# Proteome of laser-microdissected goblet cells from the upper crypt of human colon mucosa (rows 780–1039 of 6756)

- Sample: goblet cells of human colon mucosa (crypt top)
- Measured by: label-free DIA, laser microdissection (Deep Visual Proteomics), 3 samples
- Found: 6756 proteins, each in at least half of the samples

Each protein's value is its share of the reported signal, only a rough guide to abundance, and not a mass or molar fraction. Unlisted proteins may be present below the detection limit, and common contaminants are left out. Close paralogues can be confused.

- SARS2, Serine--tRNA ligase, mitochondrial  0.02%
- SNX2, Sorting nexin-2  0.02%
- NDUFS2, NADH dehydrogenase [ubiquinone] iron-sulfur protein 2, mitochondrial  0.02%
- APEH, Acylamino-acid-releasing enzyme  0.02%
- TOR4A, Torsin-4A  0.02%
- RBM14, RNA-binding protein 14  0.02%
- PDHB, Pyruvate dehydrogenase E1 component subunit beta, mitochondrial  0.02%
- SEC31A, Protein transport protein Sec31A  0.02%
- IST1, IST1 homolog  0.02%
- LONP1, Lon protease homolog, mitochondrial  0.02%
- APMAP, Adipocyte plasma membrane-associated protein  0.02%
- CD63, CD63 antigen  0.02%
- VILL, Villin-like protein  0.02%
- PSMC4, 26S proteasome regulatory subunit 6B  0.02%
- GRHPR, Glyoxylate reductase/hydroxypyruvate reductase  0.02%
- NPEPPS, Puromycin-sensitive aminopeptidase  0.02%
- SSR4, Translocon-associated protein subunit delta  0.02%
- RNH1, Ribonuclease inhibitor  0.019%
- ENDOD1, Endonuclease domain-containing 1 protein  0.019%
- NAP1L4, Nucleosome assembly protein 1-like 4  0.019%
- RALY, RNA-binding protein Raly  0.019%
- AP1M2, AP-1 complex subunit mu-2  0.019%
- EIF6, Eukaryotic translation initiation factor 6  0.019%
- TOMM70, Mitochondrial import receptor subunit TOM70  0.019%
- RALA, Ras-related protein Ral-A  0.019%
- TLN1, Talin-1  0.019%
- TMX1, Thioredoxin-related transmembrane protein 1  0.019%
- FLNA, Filamin-A  0.019%
- ATP6V1B2, V-type proton ATPase subunit B, brain isoform  0.019%
- USO1, General vesicular transport factor p115  0.019%
- EIF2B1, Translation initiation factor eIF2B subunit alpha  0.019%
- RANBP1, Ran-specific GTPase-activating protein  0.019%
- ACTN2, Alpha-actinin-2  0.019%
- WASF2, Actin-binding protein WASF2  0.019%
- FKBP4, Peptidyl-prolyl cis-trans isomerase FKBP4  0.019%
- MAP7, Ensconsin  0.019%
- COPE, Coatomer subunit epsilon  0.019%
- NDUFS8, NADH dehydrogenase [ubiquinone] iron-sulfur protein 8, mitochondrial  0.019%
- LPP, Lipoma-preferred partner  0.019%
- ADD3, Gamma-adducin  0.019%
- HLA-C, HLA class I histocompatibility antigen, C alpha chain  0.019%
- TARS1, Threonine--tRNA ligase 1, cytoplasmic  0.019%
- CLINT1, Clathrin interactor 1  0.019%
- MRPS27, Small ribosomal subunit protein mS27  0.019%
- KLC4, Kinesin light chain 4  0.019%
- IMPA1, Inositol monophosphatase 1  0.019%
- RAB5B, Ras-related protein Rab-5B  0.019%
- MUC5B, Mucin-5B  0.019%
- LRBA, Lipopolysaccharide-responsive and beige-like anchor protein  0.019%
- GGH, Gamma-glutamyl hydrolase  0.019%
- SLC25A1, Tricarboxylate transport protein, mitochondrial  0.019%
- HDHD5, Haloacid dehalogenase-like hydrolase domain-containing 5  0.018%
- CYB5B, Cytochrome b5 type B  0.018%
- HARS1, Histidine--tRNA ligase, cytoplasmic  0.018%
- CAPG, Macrophage-capping protein  0.018%
- OCIAD1, OCIA domain-containing protein 1  0.018%
- LMNB2, Lamin-B2  0.018%
- GORASP2, Golgi reassembly-stacking protein 2  0.018%
- ARFGAP2, ADP-ribosylation factor GTPase-activating protein 2  0.018%
- HTATIP2, Protein HTATIP2  0.018%
- CEP350, Centrosome-associated protein 350  0.018%
- ACOX1, Peroxisomal acyl-coenzyme A oxidase 1  0.018%
- TRPM4, Transient receptor potential cation channel subfamily M member 4  0.018%
- PNPT1, Polyribonucleotide nucleotidyltransferase 1, mitochondrial  0.018%
- LRRC47, Leucine-rich repeat-containing protein 47  0.018%
- FLOT1, Flotillin-1  0.018%
- ABCD3, ATP-binding cassette sub-family D member 3  0.018%
- TRIM28, Transcription intermediary factor 1-beta  0.018%
- OTUB1, Ubiquitin thioesterase OTUB1  0.018%
- PDCD10, Programmed cell death protein 10  0.018%
- SIAE, Sialate O-acetylesterase  0.018%
- MYDGF, Myeloid-derived growth factor  0.018%
- S100P, Protein S100-P  0.018%
- PPP2CA, Serine/threonine-protein phosphatase 2A catalytic subunit alpha isoform  0.018%
- TXNL1, Thioredoxin-like protein 1  0.018%
- BLVRB, Flavin reductase (NADPH)  0.018%
- COX7A2L, Cytochrome c oxidase subunit 7A2-like, mitochondrial  0.018%
- DHRS1, Dehydrogenase/reductase SDR family member 1  0.018%
- KRAS, GTPase KRas  0.018%
- IDH3A, Isocitrate dehydrogenase [NAD] subunit alpha, mitochondrial  0.018%
- POR, NADPH--cytochrome P450 reductase  0.018%
- MAGT1, Dolichyl-diphosphooligosaccharide--protein glycosyltransferase subunit MAGT1  0.018%
- FMOD, Fibromodulin  0.018%
- S100A9, Protein S100-A9  0.018%
- EPS8L2, Epidermal growth factor receptor kinase substrate 8-like protein 2  0.018%
- ACO1, Cytoplasmic aconitate hydratase  0.018%
- DHRS7, Dehydrogenase/reductase SDR family member 7  0.017%
- SYPL1, Synaptophysin-like protein 1  0.017%
- EIF3E, Eukaryotic translation initiation factor 3 subunit E  0.017%
- NUCB1, Nucleobindin-1  0.017%
- PSMC6, 26S proteasome regulatory subunit 10B  0.017%
- DHX9, ATP-dependent RNA helicase A  0.017%
- EIF3B, Eukaryotic translation initiation factor 3 subunit B  0.017%
- TPP1, Tripeptidyl-peptidase 1  0.017%
- DARS1, Aspartate--tRNA ligase, cytoplasmic  0.017%
- XRCC6, X-ray repair cross-complementing protein 6  0.017%
- ERP29, Endoplasmic reticulum resident protein 29  0.017%
- NDUFB3, NADH dehydrogenase [ubiquinone] 1 beta subcomplex subunit 3  0.017%
- ARSB, Arylsulfatase B  0.017%
- FDPS, Farnesyl pyrophosphate synthase  0.017%
- CLTB, Clathrin light chain B  0.017%
- DPYSL2, Dihydropyrimidinase-related protein 2  0.017%
- TJP2, Tight junction protein 2  0.017%
- ARF6, ADP-ribosylation factor 6  0.017%
- EMILIN1, EMILIN-1  0.017%
- PSMC5, 26S proteasome regulatory subunit 8  0.017%
- SUCLA2, Succinate--CoA ligase [ADP-forming] subunit beta, mitochondrial  0.017%
- CGN, Cingulin  0.017%
- ERH, Enhancer of rudimentary homolog  0.017%
- LANCL1, Glutathione S-transferase LANCL1  0.017%
- CRYZ, Quinone oxidoreductase  0.017%
- PGLS, 6-phosphogluconolactonase  0.017%
- HNRNPF, Heterogeneous nuclear ribonucleoprotein F  0.017%
- EPX, Eosinophil peroxidase  0.017%
- TMEM109, Voltage-gated monoatomic cation channel TMEM109  0.017%
- GPD2, Glycerol-3-phosphate dehydrogenase, mitochondrial  0.017%
- NAPRT, Nicotinate phosphoribosyltransferase  0.017%
- ACOT7, Cytosolic acyl coenzyme A thioester hydrolase  0.017%
- NEDD8, Ubiquitin-like protein NEDD8  0.017%
- FUBP3, Far upstream element-binding protein 3  0.017%
- C11orf54, Ester hydrolase C11orf54  0.017%
- RPS6KA1, Ribosomal protein S6 kinase alpha-1  0.017%
- LAMC1, Laminin subunit gamma-1  0.017%
- IARS1, Isoleucine--tRNA ligase, cytoplasmic  0.017%
- HSPA2, Heat shock-related 70 kDa protein 2  0.017%
- PPP1CA, Serine/threonine-protein phosphatase PP1-alpha catalytic subunit  0.017%
- SRSF1, Serine/arginine-rich splicing factor 1  0.017%
- TTC7B, Tetratricopeptide repeat protein 7B  0.017%
- MYO1B, Unconventional myosin-Ib  0.017%
- PSMD2, 26S proteasome non-ATPase regulatory subunit 2  0.017%
- ESRP1, Epithelial splicing regulatory protein 1  0.017%
- SNU13, NHP2-like protein 1  0.017%
- SBDS, Ribosome maturation protein SBDS  0.017%
- NDUFB8, NADH dehydrogenase [ubiquinone] 1 beta subcomplex subunit 8, mitochondrial  0.017%
- CES2, Cocaine esterase  0.017%
- SEPTIN9, Septin-9  0.016%
- IGKV2-28/IGKV2D-28, Immunoglobulin kappa variable 2-28  0.016%
- CYFIP1, Cytoplasmic FMR1-interacting protein 1  0.016%
- GPX1, Glutathione peroxidase 1  0.016%
- CD2AP, CD2-associated protein  0.016%
- GNAS, Guanine nucleotide-binding protein G(s) subunit alpha isoforms short  0.016%
- ANXA1, Annexin A1  0.016%
- ACSF2, Medium-chain acyl-CoA ligase ACSF2, mitochondrial  0.016%
- CDC37, Hsp90 co-chaperone Cdc37  0.016%
- FBXL12, F-box/LRR-repeat protein 12  0.016%
- VAMP8, Vesicle-associated membrane protein 8  0.016%
- NDUFA7, NADH dehydrogenase [ubiquinone] 1 alpha subcomplex subunit 7  0.016%
- FUCA1, Tissue alpha-L-fucosidase  0.016%
- CNPY2, Protein canopy homolog 2  0.016%
- PDCD6, Programmed cell death protein 6  0.016%
- SEPTIN7, Septin-7  0.016%
- PSMD11, 26S proteasome non-ATPase regulatory subunit 11  0.016%
- MRPS34, Small ribosomal subunit protein mS34  0.016%
- EHD4, EH domain-containing protein 4  0.016%
- NAPA, Alpha-soluble NSF attachment protein  0.016%
- HP, Haptoglobin  0.016%
- ARL6IP5, PRA1 family protein 3  0.016%
- AHSA1, Activator of 90 kDa heat shock protein ATPase homolog 1  0.016%
- SPCS3, Signal peptidase complex subunit 3  0.016%
- ANP32B, Acidic leucine-rich nuclear phosphoprotein 32 family member B  0.016%
- RTCB, RNA-splicing ligase RtcB homolog  0.016%
- CYB5R3, NADH-cytochrome b5 reductase 3  0.016%
- TAGLN, Transgelin  0.016%
- ANP32A, Acidic leucine-rich nuclear phosphoprotein 32 family member A  0.016%
- EIF3F, Eukaryotic translation initiation factor 3 subunit F  0.016%
- ATP2A3, Sarcoplasmic/endoplasmic reticulum calcium ATPase 3  0.016%
- SYNGR2, Synaptogyrin-2  0.016%
- ARPC1A, Actin-related protein 2/3 complex subunit 1A  0.016%
- IGHV4-61/IGHV4-39/IGHV4-59/…, Immunoglobulin heavy variable 4-61  0.016%
- TPD52, Tumor protein D52  0.016%
- LUM, Lumican  0.016%
- PSAP, Prosaposin  0.016%
- TMED5, Transmembrane emp24 domain-containing protein 5  0.016%
- DDB1, DNA damage-binding protein 1  0.016%
- SNRNP70, U1 small nuclear ribonucleoprotein 70 kDa  0.016%
- EIF5, Eukaryotic translation initiation factor 5  0.016%
- SORD, Sorbitol dehydrogenase  0.016%
- GALNT7, N-acetylgalactosaminyltransferase 7  0.016%
- HTRA2, Serine protease HTRA2, mitochondrial  0.016%
- GALM, Galactose mutarotase  0.016%
- EIF3C, Eukaryotic translation initiation factor 3 subunit C  0.016%
- FABP2, Fatty acid-binding protein, intestinal  0.016%
- PSMD14, 26S proteasome non-ATPase regulatory subunit 14  0.016%
- COA3, Cytochrome c oxidase assembly factor 3 homolog, mitochondrial  0.016%
- COL5A2, Collagen alpha-2(V) chain  0.016%
- JPT1, Jupiter microtubule associated homolog 1  0.016%
- MACROH2A1, Core histone macro-H2A.1  0.016%
- SYNCRIP, Heterogeneous nuclear ribonucleoprotein Q  0.016%
- ETF1, Eukaryotic peptide chain release factor subunit 1  0.016%
- GMFB, Glia maturation factor beta  0.016%
- TLK2, Serine/threonine-protein kinase tousled-like 2  0.016%
- U2SURP, U2 snRNP-associated SURP motif-containing protein  0.016%
- LGALS7, Galectin-7  0.016%
- COTL1, Coactosin-like protein  0.016%
- EIF3K, Eukaryotic translation initiation factor 3 subunit K  0.016%
- MAT2A, S-adenosylmethionine synthase isoform type-2  0.016%
- AARS1, Alanine--tRNA ligase, cytoplasmic  0.016%
- RNASE7, Ribonuclease 7  0.016%, found in 2 of 3
- HNRNPL, Heterogeneous nuclear ribonucleoprotein L  0.016%
- KHSRP, Far upstream element-binding protein 2  0.016%
- SEC23A, Protein transport protein Sec23A  0.016%
- USP14, Ubiquitin carboxyl-terminal hydrolase 14  0.016%
- ASB15, Ankyrin repeat and SOCS box protein 15  0.015%
- DYNC1I2, Cytoplasmic dynein 1 intermediate chain 2  0.015%
- ALDH18A1, Delta-1-pyrroline-5-carboxylate synthase  0.015%
- GSTM1, Glutathione S-transferase Mu 1  0.015%
- CRYL1, Lambda-crystallin homolog  0.015%
- PCK1, Phosphoenolpyruvate carboxykinase, cytosolic [GTP]  0.015%
- PRR15, Proline-rich protein 15  0.015%
- ATP6V0D1, V-type proton ATPase subunit d 1  0.015%
- KARS1, Lysine--tRNA ligase  0.015%
- TP53I3, Quinone oxidoreductase PIG3  0.015%
- TWF1, Twinfilin-1  0.015%
- ENTPD5, Nucleoside diphosphate phosphatase ENTPD5  0.015%
- DHRS11, Dehydrogenase/reductase SDR family member 11  0.015%
- SAR1A, Small COPII coat GTPase SAR1A  0.015%
- HNMT, Histamine N-methyltransferase  0.015%
- PSMC3, 26S proteasome regulatory subunit 6A  0.015%
- SLC26A2, Sulfate transporter  0.015%
- EWSR1, RNA-binding protein EWS  0.015%
- PNP, Purine nucleoside phosphorylase  0.015%
- RUVBL2, RuvB-like 2  0.015%
- TMPO, Lamina-associated polypeptide 2, isoforms beta/gamma  0.015%
- CNP, 2',3'-cyclic-nucleotide 3'-phosphodiesterase  0.015%
- UFM1, Ubiquitin-fold modifier 1  0.015%
- PFKP, ATP-dependent 6-phosphofructokinase, platelet type  0.015%
- FARSB, Phenylalanine--tRNA ligase beta subunit  0.015%
- PYGL, Glycogen phosphorylase, liver form  0.015%
- UGT2A3, UDP-glucuronosyltransferase 2A3  0.015%
- GALNT12, Polypeptide N-acetylgalactosaminyltransferase 12  0.015%
- GOLGB1, Golgin subfamily B member 1  0.015%
- RETREG3, Reticulophagy regulator 3  0.015%
- BDH2, Dehydrogenase/reductase SDR family member 6  0.015%
- PAK1, Serine/threonine-protein kinase PAK 1  0.015%
- GSPT1, Eukaryotic peptide chain release factor GTP-binding subunit ERF3A  0.015%
- BPNT1, 3'(2'),5'-bisphosphate nucleotidase 1  0.015%
- TGFBI, Transforming growth factor-beta-induced protein ig-h3  0.015%
- PRDX4, Peroxiredoxin-4  0.015%
- ECHDC1, Ethylmalonyl-CoA decarboxylase  0.015%
- COPZ1, Coatomer subunit zeta-1  0.015%
- VDAC3, Non-selective voltage-gated ion channel VDAC3  0.015%
- FLOT2, Flotillin-2  0.015%
- SEPTIN11, Septin-11  0.015%
- GET3, ATPase GET3  0.015%
- NAGK, N-acetyl-D-glucosamine kinase  0.015%
- EIF3D, Eukaryotic translation initiation factor 3 subunit D  0.015%
- LMO7, LIM domain only protein 7  0.015%
- MRPL43, Large ribosomal subunit protein mL43  0.015%
- CXADR, Coxsackievirus and adenovirus receptor  0.015%
- FGB, Fibrinogen beta chain  0.015%
- CUTA, Protein CutA  0.015%
- STX7, Syntaxin-7  0.015%
- LAMP2, Lysosome-associated membrane glycoprotein 2  0.014%
- NFIL3, Nuclear factor interleukin-3-regulated protein  0.014%
- HSD17B11, Estradiol 17-beta-dehydrogenase 11  0.014%
- ITGA3, Integrin alpha-3  0.014%
- IDH3G, Isocitrate dehydrogenase [NAD] subunit gamma, mitochondrial  0.014%
- SEC23IP, SEC23-interacting protein  0.014%
- ALDH3A2, Aldehyde dehydrogenase family 3 member A2  0.014%
- C4A, Complement C4-A  0.014%